**VPS26A, VPS26, retromer complex component A in Oryctolagus cuniculus**

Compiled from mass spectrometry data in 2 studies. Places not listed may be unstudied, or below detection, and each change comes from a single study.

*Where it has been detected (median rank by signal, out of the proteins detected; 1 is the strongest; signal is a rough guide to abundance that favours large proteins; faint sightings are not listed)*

- heart left ventricle | no. 1100 of 4300 (1 study)
- liver | no. 680 of 1100 (1 study)
- liver (Oryctolagus cuniculus with Rabbit haemorrhagic disease virus) | no. 740 of 1200 (1 study)